## CWH43 Cwh43p, Candida albicans

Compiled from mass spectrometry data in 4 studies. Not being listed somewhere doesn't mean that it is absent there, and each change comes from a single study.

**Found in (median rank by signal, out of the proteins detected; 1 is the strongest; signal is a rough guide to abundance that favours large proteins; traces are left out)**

- cultured cells — #1900 of 3600 (3 studies, 1700 to 1900)
- bone marrow-derived macrophages (Mus musculus with Candida albicans) — #5100 of 9300 (1 study)

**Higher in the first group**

- Spider medium vs YNB minimal medium, in Candida albicans SC5314 cells: 3x (n=4)